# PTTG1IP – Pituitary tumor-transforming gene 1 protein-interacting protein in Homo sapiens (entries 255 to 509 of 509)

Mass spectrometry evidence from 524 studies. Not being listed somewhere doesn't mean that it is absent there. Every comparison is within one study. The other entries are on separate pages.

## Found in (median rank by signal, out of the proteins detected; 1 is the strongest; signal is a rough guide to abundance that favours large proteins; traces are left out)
* SNU-C5 cells | rank 4000 of 8000 (1 study)
* cancer cell lines | rank 3700 of 6900 (2 studies, 3700 to 3800)
* HFFF-TERT fibroblasts (Homo sapiens with Human betaherpesvirus 5) | rank 3800 of 7000 (2 studies, 3700 to 3800)
* Kasumi-1 cells | rank 3000 of 4500 (1 study)
* enteroids | rank 3600 of 6300 (1 study)
* synovial membrane | rank 3800 of 7000 (1 study)
* HAP1 cells | rank 3900 of 7100 (5 studies, 2800 to 6200)
* organotypic epidermis | rank 3700 of 6700 (1 study)
* A2780 cells | rank 3900 of 7300 (1 study)
* Calu-3 cells (Homo sapiens with Severe acute respiratory syndrome coronavirus 2) | rank 4000 of 7500 (2 studies, 2900 to 5000)
* MRC-5 cells (Homo sapiens with Simian adenovirus Y25 with Severe acute respiratory syndrome coronavirus 2) | rank 3500 of 5900 (1 study)
* SH-SY5Y cells | rank 4100 of 8000 (6 studies, 2500 to 5800)
* MRC-5 cells | rank 3600 of 5900 (1 study)
* Calu-3 cells | rank 4000 of 7400 (2 studies)
* SW1463 cells | rank 4300 of 8600 (1 study)
* NCI-H2030 cells | rank 3500 of 5600 (2 studies, 3400 to 3600)
* MM6 cells | rank 3600 of 5900 (1 study)
* HCT116 cells | rank 4400 of 8500 (6 studies, 2600 to 6500)
* Ramos cells | rank 4000 of 6800 (1 study)
* A375 cells | rank 4600 of 9000 (1 study)
* Ishikawa cells | rank 4000 of 6800 (1 study)
* SEM cells | rank 4400 of 8100 (1 study)
* aortic smooth muscle cells | rank 3500 of 5300 (1 study)
* CD4+CCR6- T cells | rank 3400 of 5000 (1 study)
* ovarian tumor | rank 4400 of 8100 (2 studies, 4200 to 4600)
* luminal progenitor cells | rank 3700 of 5800 (1 study)
* U1 cells (Homo sapiens with Human immunodeficiency virus 1) | rank 4000 of 6400 (1 study)
* UT-7 cells | rank 3800 of 5900 (1 study)
* HEK293T cells | rank 4000 of 6300 (5 studies, 1200 to 5700)
* RC-K8 cells | rank 4400 of 7800 (1 study)
* PLB-985 cells | rank 3900 of 5900 (1 study)
* T24 cells | rank 3900 of 5700 (1 study)
* CD8+ CAR-T cells | rank 4100 of 6400 (1 study)
* PSN1 cells | rank 4800 of 8900 (1 study)
* iPSC-derived cardiomyocytes | rank 4800 of 8800 (2 studies, 3200 to 6400)
* breast | rank 4000 of 5900 (1 study)
* telencephalic organoids | rank 4000 of 5900 (1 study)
* renal proximal tubular epithelial cells | rank 4500 of 7500 (1 study)
* OVCAR-8 cells | rank 4300 of 6600 (1 study)
* GP2d cells | rank 4100 of 6200 (1 study)
* embryonic stem cells | rank 5100 of 9300 (2 studies, 5000 to 5200)
* MDA-MB-468 cells | rank 5500 of 11000 (1 study)
* midbrain organoids | rank 4200 of 6300 (1 study)
* K029A cells | rank 4200 of 6300 (1 study)
* D283 Med cells | rank 5200 of 9600 (1 study)
* head and neck squamous cell carcinoma tumor | rank 5100 of 9200 (1 study)
* RKO cells | rank 4200 of 6300 (2 studies, 3600 to 4800)
* pancreatic neuroendocrine neoplasm | rank 4500 of 7000 (1 study)
* N/TERT-1 keratinocytes | rank 4500 of 6900 (1 study)
* ovarian clear cell carcinoma cells | rank 4200 of 6100 (1 study)
* DLD-1 cells | rank 4400 of 6600 (3 studies, 2000 to 5300)
* lymphoma cell lines | rank 5200 of 9100 (1 study)
* BT-20 cells | rank 4900 of 8100 (1 study)
* renal proximal tubular epithelial cells (Homo sapiens with BK polyomavirus) | rank 4700 of 7500 (1 study)
* kidney tubulointerstitium | rank 4600 of 6800 (1 study)
* A549 cells (Homo sapiens with Simian adenovirus Y25 with Severe acute respiratory syndrome coronavirus 2) | rank 4500 of 6400 (1 study)
* LS180 cells | rank 5800 of 11000 (1 study)
* MD55A3 cells | rank 4900 of 7700 (1 study)
* MCF7 and T47D cells | rank 4800 of 7400 (1 study)
* iPSC-derived neural cells | rank 5100 of 8300 (1 study)
* iPSC-derived neuronal cells | rank 5000 of 7600 (1 study)
* medulloblastoma | rank 4800 of 7200 (1 study)
* embryoid bodies | rank 5600 of 9500 (1 study)
* U2OS cells | rank 5200 of 7400 (3 studies, 4500 to 7000)
* OCI-Ly1 cells | rank 5400 of 7900 (1 study)
* cultured cancer cells | rank 5500 of 8300 (1 study)

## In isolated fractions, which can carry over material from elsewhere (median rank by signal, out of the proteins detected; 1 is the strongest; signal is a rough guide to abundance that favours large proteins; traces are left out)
* ARPE-19 cells, late endosomes | rank 60 of 2400 (1 study)
* myoblasts, membranes | rank 86 of 3000 (1 study)
* MRC-5 cells, membranes | rank 100 of 2800 (1 study)
* MDA-MB-231 cells, extracellular vesicles | rank 84 of 1800 (3 studies, 63 to 240)
* SK-N-AS cells, plasma membrane | rank 190 of 4400 (1 study)
* 786-O cells, extracellular vesicles | rank 85 of 690 (1 study)
* IMR-90 cells, soluble fraction | rank 280 of 7100 (1 study)
* NGP cells, plasma membrane | rank 280 of 5500 (1 study)
* PC-3 cells, extracellular vesicles | rank 120 of 670 (1 study)
* blood plasma, extracellular vesicles | rank 200 of 1800 (3 studies, 140 to 390)
* NBL-S cells, plasma membrane | rank 340 of 4800 (1 study)
* SK-N-BE(2)-C cells, plasma membrane | rank 380 of 4900 (1 study)
* OMM2.5 cells, extracellular vesicles | rank 240 of 1600 (1 study)
* SH-SY5Y cells, plasma membrane | rank 410 of 4600 (1 study)
* ARPE-19 cells, extracellular vesicles | rank 250 of 1700 (1 study)
* bone marrow, extracellular vesicles | rank 200 of 950 (1 study)
* amniotic fluid, extracellular vesicles | rank 350 of 2600 (2 studies, 300 to 400)
* endothelial cells, extracellular vesicles | rank 230 of 1100 (1 study)
* ARPE-19 cells, early endosomes | rank 400 of 2600 (1 study)
* breast fibroblasts, extracellular vesicles | rank 370 of 1900 (1 study)
* glioblastoma cells, mitochondria-associated membranes | rank 750 of 7500 (1 study)
* NB-EBC1 cells, plasma membrane | rank 630 of 5000 (1 study)
* Caco-2 cells, extracellular vesicles | rank 370 of 1700 (1 study)
* urine, extracellular vesicles | rank 420 of 2200 (2 studies, 300 to 540)
* IMR-5 cells, plasma membrane | rank 610 of 4500 (1 study)
* MDA-MB-231 cells, nucleus | rank 640 of 4600 (1 study)
* engineered vascular tissue, soluble extract | rank 850 of 8100 (1 study)
* seminal plasma, extracellular vesicles | rank 450 of 2200 (1 study)
* rhabdomyosarcoma cells, membranes | rank 670 of 4500 (1 study)
* K562 cells, lysosomes | rank 610 of 3700 (1 study)
* platelets, secretome | rank 460 of 1900 (1 study)
* Kelly cells, plasma membrane | rank 660 of 3400 (1 study)
* K562 cells, mitochondria insoluble fraction | rank 630 of 2700 (1 study)
* ascites, extracellular vesicles | rank 670 of 2900 (1 study)
* HEK293T cells, extracellular vesicles | rank 640 of 2500 (1 study)
* neuroblastoma xenograft, plasma membrane | rank 830 of 4300 (1 study)
* SW480 cells, extracellular vesicles | rank 600 of 2000 (1 study)
* IMR-90 cells, insoluble fraction | rank 1200 of 7300 (1 study)
* PANC-1 cells, extracellular vesicles | rank 750 of 2500 (1 study)
* NLF cells, plasma membrane | rank 980 of 4300 (1 study)
* MDA-MB-231 cells, membranes | rank 1000 of 4300 (1 study)

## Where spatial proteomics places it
* endoplasmic reticulum | MRC-5 cells, fibroblasts, A549 cells
* lysosome | HFFF2 cells, fibroblasts, SGBS preadipocytes

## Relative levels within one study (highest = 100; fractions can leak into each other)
* biliary tract cancer cell lines 100, pleura cancer cell lines 75, thyroid cancer cells 63, pancreas cancer cell lines 53, down to haematopoietic and lymphoid cancer cell lines 14
* hCMEC/D3 cells plasma membrane 100, HBMEC/ciB cells plasma membrane 66, hCMEC/D3 cells crude membranes 66, HBMEC/ciB cells crude membranes 40
* BT-549 cells 100, HCC1954 cells 34, HCC1187 cells 25, HCC1937 cells 23, down to SK-BR-3 cells 11
* HCC1143 cells 100, SUM149PT cells 71, MDA-MB-157 cells 56, HCC38 cells 41, down to MCF7 cells 32
* BT-549 cells 100, MDA-MB-231 cells 77, HCC1937 cells 46, HCC2157 cells 44, down to MDA-MB-453 cells 19
* hepatic stellate cells 100, Kupffer cells 57, liver sinusoidal endothelial cells 32, hepatocytes 16
* foreskin fibroblasts 100, embryoid bodies 52, embryonic stem cells 47
* HL-60 cells 100, Mono-Mac-6 cells 99, SIG-M5 cells 91, U-937 cells 69, down to RS4;11 cells 20
* SK-MEL-3 cells 100, SK-MEL-1 cells 80, G-361 cells 48, SH-4 cells 23, down to A375 cells 5
* TALL-104 cells 100, COG-LL-317 cells 73, COG-LL-332h cells 55, CCRF-HSB-2 cells 50, down to NALM-6 cells 14
* COR-L24 cells 100, SU.86.86 cells 96, KYSE-270 cells 21, TT cells 19
* CAL-33 cells 100, Jurkat cells 43, SK-N-AS cells 41, HEK293T cells 33
* vertebra 100, skull 73, pelvis 32
* HLE cells 100, HuH-6 cells 74, Huh7 cells 43, SNU-182 cells 37, down to HuH-1 cells 7
* SK-MEL-2 cells 100, LPS141 cells 83, SK-MEL-147 cells 64, MCF7 cells 61, down to Jurkat cells 27
* HPAC cells 100, SW1990 cells 18, PANC-1 cells 16, AsPC-1 cells 16, down to Panc 10.05 cells 5
* HLE cells 100, Huh-6 cells 74, Huh7 cells 43, SNU-182 cells 37, down to HuH-1 cells 7
* GIN31 cells 100, GIN8 cells 71, GIN28 cells 53, astrocytes 36
* GIN31 cells membranes 100, GIN8 cells membranes 52, GIN28 cells membranes 19, astrocytes membranes 11
* fractions of MDA-MB-231 cells: small extracellular vesicles 100, blebbisomes 71, large extracellular vesicles 41, motile vesicles 23

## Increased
* cisplatin vs dimethylformamide vehicle, in human A549 lung carcinoma cells: 1.5-fold (n=5)
* 3D culture vs 2D adherent culture, control shGFP cells, in human A673 Ewing sarcoma cells: 1.4-fold (n=3)
* EBV infection (14 days) vs uninfected, in primary B cells isolated from human peripheral blood and cultured: 1.8-fold (n=3)
* EBV infection (28 days) vs uninfected, in primary B cells isolated from human peripheral blood and cultured: 2.7-fold (n=3)
* BT-549 triple-negative breast cancer cells vs non-tumorigenic MCF-10A cells, in human BT-549 breast cancer cells vs human MCF-10A breast epithelial cells: 1.8-fold (n=9)
* 3D culture vs 2D culture, in human C3A hepatocellular carcinoma cells: 2-fold (n=3)
* differentiated cells vs stem cells, in differentiated epithelial cells of human colon organoids grown in vitro vs stem cells of human colon organoids grown in vitro: 1.6-fold (n=3)
* 1% O2 vs 20% O2 for 7 days, in primary human coronary artery endothelial cells cultured for 7 days: 7.5-fold (n=5)
* Torin plus ATR inhibitor vs Torin alone, in cultured human cells (FamC set): 1.5-fold (n=4)
* STM METTL3 inhibitor vs DMSO, in cultured human cells: 1.8-fold (n=4)
* conversion into adipocyte-like cells vs non-converted fibroblasts, in normal human dermal fibroblasts cultured in vitro: 2.6-fold (n=6)
* UVA irradiation (7 days) vs unirradiated, in primary normal human epidermal keratinocytes (NHEK) expanded in culture: quantified only in UVA 7 d (n=3)
* chloroquine vs untreated, both DDI2 knockout, in human Hap1 cells: 2.2-fold (n=2)
* gefitinib-resistant HCC827/GR vs parental HCC827, in human HCC827 lung adenocarcinoma cells: 2.9-fold (n=3)
* auxin-induced UPF1 depletion (24 h) vs DMSO, in human HCT116 cells with auxin-inducible degron-tagged UPF1: 1.5-fold (n=4)
* chronic heat stress 39 °C for 1 day vs 37 °C, wild type, in human HEK293T cells: 2.2-fold (n=3)
* chronic heat stress 39 °C for 4 days vs 37 °C, Hsp90α knockout, in human HEK293T cells: 1.6-fold (n=3)
* NCGC-6782 (1 µM, 24 h) vs DMSO, in human HT-1080 cells: 2.2-fold (n=4)
* day 7 vs day 0 of differentiation, in human imBMEP-A immortalized bone marrow erythroid progenitor cells: 3.3-fold (n=8)
* day 7 of differentiation vs day 0 iPSCs, in human Ff-I01 iPSCs differentiated into hepatocyte-like cells in 2D culture: 2.7-fold (n=3)
* day 9 of differentiation vs day 0 iPSCs, in human Ff-I01 iPSCs differentiated into hepatocyte-like cells in 2D culture: 2.7-fold (n=3)
* day 11 of differentiation vs day 0 iPSCs, in human Ff-I01 iPSCs differentiated into hepatocyte-like cells in 2D culture: 4.6-fold (n=3)
* day 13 of differentiation vs day 0 iPSCs, in human Ff-I01 iPSCs differentiated into hepatocyte-like cells in 2D culture: 4.9-fold (n=3); this study has 2 more such comparisons
* apical-out suspension culture vs Matrigel culture, both in differentiation medium for 6 days, in human jejunal enteroids derived from adult stem cells: 2.2-fold (n=4)
* MYLIP knockdown vs non-targeting control, in lysosomes isolated by Lyso-IP from human K562 CRISPRi cells (total lysosomal extract): 1.8-fold (n=3)
* severe alcohol-related hepatitis vs healthy liver, in RIPA-soluble protein fraction of human liver tissue: 6-fold (n=11)
* severe alcohol-related hepatitis vs alcohol-related cirrhosis, in RIPA-soluble protein fraction of human liver tissue: 2.7-fold (n=12)
* 10 nM R1881 vs ethanol vehicle, in human LNCaP cells grown in charcoal-stripped serum medium: 1.6-fold (n=3)
* compound T (48 h) vs DMSO, in human LNCaP cells: 2.1-fold (n=3)
* palbociclib (7 days) vs DMSO, in serum-containing medium, in human MDA-MB-231 breast cancer cells: 2.5-fold (n=2)
* palbociclib (7 days) vs DMSO, serum-free medium for the last 24 h, in human MDA-MB-231 breast cancer cells: 2.1-fold (n=3)
* palbociclib (7 days) vs DMSO, in serum-free culture medium of human MDA-MB-231 breast cancer cells: 2.4-fold (n=3)
* MDA-MB-231 triple-negative breast cancer cells vs non-tumorigenic MCF-10A cells, in human MDA-MB-231 breast cancer cells vs human MCF-10A breast epithelial cells: 1.7-fold (n=9)
* JPH203 plus MK-2206 vs JPH203 alone, in human MIA PaCa-2 pancreatic cancer cells: 1.5-fold (n=3)
* EZH2 inhibitor vs DMSO, in human OCI-Ly18 diffuse large B cell lymphoma cells: 1.5-fold (n=4)
* DOT1L inhibitor plus EZH2 inhibitor vs DMSO, in human OCI-Ly18 diffuse large B cell lymphoma cells: 1.6-fold (n=4)
* PRLX-93936 (500 nM, 10 h) vs DMSO, in human PANC-1 pancreatic cancer cells: 1.7-fold (n=3)
* RMC-7977 (168 h) vs DMSO, in human PANC-1 pancreatic cancer cells: 1.6-fold (n=3)
* JWJ-01-306 (5 days) vs DMSO, in human pancreatic ductal adenocarcinoma cells: 1.5-fold (n=3)
* day 59 duct-like organoids vs day 13 pancreatic progenitors, in pancreatic cells differentiated in vitro from human embryonic stem cell line HUES8: 3.1-fold (n=3)
* compound T (48 h) vs DMSO, in human PC3 cells: 1.9-fold (n=3)
* signet ring carcinoma cells vs non-cancerous epithelial cells, in laser-microdissected cells from formalin-fixed prostate tissue of a patient with signet ring cell carcinoma: quantified only in signet ring cells (n=3)
* 10 µM TBBPA vs DMSO (8 days), in in vitro differentiated human SGBS adipocytes: 2.4-fold (n=4)
* 10 µM TCBPA vs DMSO (8 days), in in vitro differentiated human SGBS adipocytes: 1.6-fold (n=4)
* differentiation for 10 days vs undifferentiated, wild type, in human SH-SY5Y neuroblastoma cells: 2.3-fold (n=3)
* 2 days after wounding vs 1 day after wounding, in full-thickness skin biopsies from leg wounds of healthy older adults: 1.7-fold (n=14)
* 7 days after wounding vs 1 day after wounding, in full-thickness skin biopsies from leg wounds of healthy older adults: 1.3-fold (n=14)
* 500 nM decitabine vs untreated, in human SKOV3-IP1 ovarian cancer cells: 2.6-fold (n=3)
* DOT1L inhibitor plus EZH2 inhibitor vs DMSO, in human SU-DHL-6 diffuse large B cell lymphoma cells: 1.5-fold (n=4)
* FB23-2 (8 µM, 24 h) vs DMSO, in patient-derived SU-DIPGXIII diffuse midline glioma cells: quantified only in FB23-2 (n=3)
* chloroquine vs untreated, both in MAP1LC3B knockout, in small extracellular vesicles from human triple-negative breast cancer cells: 1.6-fold (n=2)
* prostratin vs untreated, in human U1 promonocytic cells latently infected with HIV-1: 1.7-fold (n=3)
* DON plus prostratin vs untreated, in human U1 promonocytic cells latently infected with HIV-1: 1.6-fold (n=3)
* temozolomide for 21 days vs untreated, in human U251 glioblastoma cells under continuous temozolomide treatment: 1.5-fold (n=5)
* 100 mM ethanol for 48 h vs untreated, in human VL-17A cells (HepG2 derivative overexpressing alcohol dehydrogenase and CYP2E1): 1.6-fold (n=5)
* etoposide-resistant WERI-ETOR vs parental WERI-RB1, in human WERI-RB1 retinoblastoma cells: 1.8-fold (n=5)
* aging vs control, in human WI-38 fibroblast cells: 2.2-fold

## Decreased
* 22Rv1 prostate cancer cells vs benign RWPE-1 cells, both in MEM, in human 22Rv1 prostate cancer cells vs human RWPE-1 benign prostate epithelial cells: 2.2-fold (n=3)
* ITM2B knockdown vs control, in migrasomes purified from human 786-O renal carcinoma cells: 2-fold (n=3)
* chronic granulomatous disease vs healthy, in purified blood neutrophil granulocytes from humans: 2.5-fold (n=5)
* 7 days storage vs immediate processing, citrate tube, in large extracellular vesicles isolated from blood plasma of healthy adults: 5-fold (n=3)
* SARS-CoV-2 infection (24 h) vs mock, in human Calu-3 cells: 2-fold (n=3)
* IFNγ vs untreated, in human HAP1 wild-type cells: 2.2-fold (n=3)
* TSPAN2 overexpression vs CD63 overexpression, in extracellular vesicles from human HEK-293T cells: 9.3-fold (n=3)
* MARCHF6 knockout vs non-targeting control, in human HEK293T cells: 1.7-fold (n=3)
* miR-940 overexpression vs control pre-miR transfection, in human HT-1080 fibrosarcoma cells: 1.5-fold (n=4)
* 5 uM alpha-amanitin (24 h) vs DMSO control, in secretome (conditioned medium) of human Huh-7 cells: 1.6-fold (n=2)
* 10 mM FAC vs untreated, in human Huh7 hepatoma cells: 2-fold (n=4)
* 1 mM FAC with copper vs untreated, in human Huh7 hepatoma cells: 1.8-fold (n=4)
* 10 mM FAC with copper vs untreated, in human Huh7 hepatoma cells: 2.9-fold (n=4)
* Inflachromene (5 days) vs untreated, in proliferative early-passage human IMR90 lung fibroblasts: 2-fold (n=3)
* iPSC 201B7 vs parental dermal fibroblasts, in human induced pluripotent stem cells 201B7 vs human dermal fibroblasts HDF1388 in culture: 9.7-fold (n=3)
* chronic BRAF-inhibitor resistant vs parental, both DMSO-treated, in human K029A melanoma cells: 2-fold (n=3)
* ATP6V1E1 knockdown vs non-targeting control, in lysosomes isolated by Lyso-IP from human K562 CRISPRi cells (total lysosomal extract): 1.7-fold (n=3)
* differentiation day 1 (24 h) vs proliferating myoblasts (day -1), in immortalized human KM155C25 skeletal muscle satellite cells: 1.5-fold (n=3)
* differentiation day 2 (48 h) vs proliferating myoblasts (day -1), in immortalized human KM155C25 skeletal muscle satellite cells: 2.1-fold (n=3)
* differentiation day 3 (72 h) vs proliferating myoblasts (day -1), in immortalized human KM155C25 skeletal muscle satellite cells: 2.4-fold (n=3)
* differentiation day 4 (96 h) vs proliferating myoblasts (day -1), in immortalized human KM155C25 skeletal muscle satellite cells: 2.6-fold (n=3)
* LNCaP prostate cancer cells vs benign RWPE-1 cells, both in MEM, in human LNCaP prostate cancer cells vs human RWPE-1 benign prostate epithelial cells: 3.5-fold (n=3)
* squamous cell carcinoma vs adenocarcinoma, in early-stage non-small cell lung cancer tumours: 1.3-fold (n=32)
* large cell neuroendocrine carcinoma vs adenocarcinoma, in early-stage non-small cell lung cancer tumours: 1.4-fold (n=10)
* IGF1 supplementation vs none, day 5 of differentiation, in primary human myotubes differentiated in culture from skeletal muscle myoblasts in serum-free medium: 1.9-fold (n=4)
* IGF1 supplementation vs none, day 9 of differentiation, in primary human myotubes differentiated in culture from skeletal muscle myoblasts in serum-free medium: 2.6-fold (n=4)
* IGF1 supplementation vs none, day 10 of differentiation, in primary human myotubes differentiated in culture from skeletal muscle myoblasts in serum-free medium: 2.5-fold (n=4)
* day 10 vs day 1 of differentiation, with IGF1, in primary human myotubes differentiated in culture from skeletal muscle myoblasts in serum-free medium: 2.5-fold (n=4)
* IFN-γ (24 h) vs no IFN-γ, both with negative control siRNA, in human NCI-H1944 lung adenocarcinoma cells: 1.4-fold (n=3)
* 12 h after enzymatic dissociation vs undissociated monolayer, in human induced pluripotent stem cell-derived retinal pigment epithelium monolayers: 1.5-fold (n=3)
* 48 h after enzymatic dissociation vs undissociated monolayer, in human induced pluripotent stem cell-derived retinal pigment epithelium monolayers: 2.1-fold (n=3)
* KSFM vs MEM culture medium in RWPE-1 cells, in human RWPE-1 benign prostate epithelial cells: 2-fold (n=3)
* retinoic acid then retinoic acid plus TPA in 3% FBS for 6 days vs undifferentiated, in human SH-SY5Y neuroblastoma cells: 2.1-fold (n=3)
* PMA-differentiated M0 macrophages vs undifferentiated THP-1 monocytes, in PMA-differentiated human THP-1 macrophages vs human THP-1 cells: 1.9-fold (n=3)
* TBXT-inhibiting DARPin D4 vs control DARPin E3_5, both with non-targeting sgRNA, in human UM-Chor1 chordoma cells expressing Cas9: 5-fold (n=3)
* TBXT-inhibiting DARPin D4 vs control DARPin E3_5, both with IGFBP3 knockout, in human UM-Chor1 chordoma cells expressing Cas9: 2.4-fold (n=3)

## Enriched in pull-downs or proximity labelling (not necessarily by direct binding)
* TMEM192-HA Lyso-IP of wild type cells vs cells without HA tag, in anti-HA Lyso-IP from human ARPE19 cells: quantified only in wild type (n=4)
* Kir2.1 wild-type BioID vs transmembrane control BioID, in BirA*-FLAG bait BioID streptavidin pull-downs from human Flp-In T-REx 293 cells: 4.1-fold (n=3)
* TurboID-TMEM192 vs cytosolic TurboID-NES, both after starvation and replenishment, in streptavidin pull-downs of biotinylated proteins from human Flp-In T-REx 293 cells expressing TurboID fusions: quantified only in TMEM192 replenished (n=3)
* TMEM192-3xHA vs TMEM192-2xFLAG IP, in parental cells, in lysosome immunoprecipitations from human 293T cells expressing tagged TMEM192: quantified only in PAR HA LysoIP (n=4)
* BirA-TRIM2 wild type vs BirA alone, no proteasome inhibitor, in streptavidin pull-downs of biotinylated AviTag-ubiquitin from human HEK293T cells co-expressing HA-BirA fusions: 2.3-fold (n=2)
* mEGFP-SEC22B pull-down vs mEGFP alone pull-down, in GFP-Trap pull-downs from lentivirally transduced human HUVECs: 11-fold (n=3)
* GFP-TSPN6 pull-down vs GFP alone, in anti-GFP pull-downs from human MCF-7 cells overexpressing GFP-tagged proteins vs anti-GFP pull-downs from human MCF-7 cells overexpressing GFP: quantified only in GFP-TSPN6 (n=4)
* Ac4GalNAz-labelled pull-down vs vehicle (DMSO) pull-down, in streptavidin pull-downs of newly synthesized extracellular matrix proteins from human NCI-H358 lung carcinoma cells grown in decellularized rat lung scaffolds: quantified only in scaffold Ac4GalNAz (n=3)
* Ac4GalNAz-labelled pull-down vs vehicle (DMSO) pull-down, in streptavidin pull-downs of newly synthesized extracellular matrix proteins from human NCI-H358 lung carcinoma cell tumoroids: quantified only in tumoroid Ac4GalNAz (n=4)
* endocytosed biotinylated capture vs control capture, hypoxia, in streptavidin pull-downs from patient-derived glioblastoma culture U3047MG: 6.6-fold (n=3)

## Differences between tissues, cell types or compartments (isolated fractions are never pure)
* density fraction 7 (mitochondria-enriched EVs) vs fraction 4 (endo-lysosomal-enriched EVs), in extracellular vesicles isolated by density gradient from postmortem brain tissue of individuals with Alzheimer's disease: 2.5-fold higher (n=8)
* P2 subpopulation vs unfractionated bulk sEVs, in Homo sapiens cardiac progenitor cells extracellular vesicles: 3.5-fold higher (n=4)
* P1 vs P2 subpopulation, in small extracellular vesicles from human cardiac progenitor cell cultures, SEC-separated: 3-fold lower (n=4)
* P3 vs P2 subpopulation, in small extracellular vesicles from human cardiac progenitor cell cultures, SEC-separated: 5-fold lower (n=4)
* membrane/organelle fraction vs cytosol, resting cells, in Homo sapiens CD4+ T cells: 7.2-fold higher (n=3)
* isolated cerebral vessels vs bulk cortical tissue, in cortical brain tissue of healthy adult humans: 2.9-fold higher (n=4)
* fibroblasts vs embryonic stem cells, in Homo sapiens: 2.2-fold higher (n=3)
* foreskin fibroblasts vs H9 embryonic stem cells, in Homo sapiens: 2.1-fold higher (n=3)
* plasma membrane vs crude membrane in HBMEC/ciB cells, in Homo sapiens HBMEC/ciB cells: 1.6-fold higher (n=3)
* hepatic stellate cells vs hepatocytes, in Homo sapiens: 6.5-fold higher (n=3)
* liver sinusoidal endothelial cells vs hepatocytes, in Homo sapiens: 2-fold higher (n=3)
* MoVes vs small EVs, in extracellular vesicles from human MDA-MB-231 breast cancer cells: 3.4-fold lower (n=3)
* skull vs pelvis, in Homo sapiens: 2.1-fold higher (n=15)
* small extracellular vesicles vs cell lysate, in human SW480 colorectal cancer cells: quantified only in SW480 sEV (n=3)
* small extracellular vesicles vs cell lysate, in human SW620 colorectal cancer cells: quantified only in SW620 sEV (n=3)

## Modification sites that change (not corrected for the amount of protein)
* K169 GlyGly(K) remnant of ubiquitin and ISG15 conjugation (P53801): ISG15 knockdown vs control, in lipid droplets isolated from oleic acid-treated, Mycobacterium tuberculosis-infected human THP-1 macrophages: 1.8-fold higher (n=3)
* Y165 phosphorylation (P53801): Src expression vs mock, in human SW620 colon cancer cells transduced with retroviral vectors: 47-fold higher (n=2)
* Y174 tyrosine phosphorylation (P53801): CSK inhibitor (15 min) vs DMSO, in human HBL1 B-cell lymphoma cells: 2-fold higher (n=3)
* Y174 tyrosine phosphorylation (P53801): CSK inhibitor (120 min) vs DMSO, in human HBL1 B-cell lymphoma cells: 1.5-fold higher (n=3)
* Y174 phosphorylation (P53801): vvDD-IL2 vaccinia virus infection vs mock, in human PANC-1 pancreatic carcinoma cells: 1.4-fold higher (n=4)
* Y174 phosphorylation (P53801): Src expression vs mock, in human SW620 colon cancer cells transduced with retroviral vectors: 7.6-fold higher (n=2)
* Y174 tyrosine phosphorylation (P53801): 3-IB-PP1 (15 min) vs DMSO, in human TMD8 B-cell lymphoma cells expressing analog-sensitive CSK-T266G: 2-fold higher (n=2)
* Y174 tyrosine phosphorylation (P53801): CSK inhibitor (120 min) vs DMSO, in human TMD8 B-cell lymphoma cells: 1.6-fold lower (n=3)